# Transcriptional regulator of methionine metabolism (sahR) in Pseudomonas putida [Q88D61]

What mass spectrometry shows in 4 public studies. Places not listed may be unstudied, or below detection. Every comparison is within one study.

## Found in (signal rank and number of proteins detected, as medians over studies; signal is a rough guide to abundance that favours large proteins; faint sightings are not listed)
cultured cells	rank 1400 of 2100 (3 studies, 1000 to 1700)

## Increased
0.5 uM PQQ vs DMSO, start-phase culture — Pseudomonas putida KT2440 cells — 1.6-fold (n=4)
50 uM PQQ vs DMSO, start-phase culture — Pseudomonas putida KT2440 cells — 2-fold (n=4)

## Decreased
L-malate added to D-alanine vs D-alanine alone — engineered Pseudomonas putida KT2440 strain grown in M9 minimal medium — quantified only in alanine (n=3)
acetate vs glucose as sole carbon source — rhamnolipid-producing Pseudomonas putida JAG1 (KT2440 derivative) cells grown in M9 mineral medium — 2.9-fold (n=5)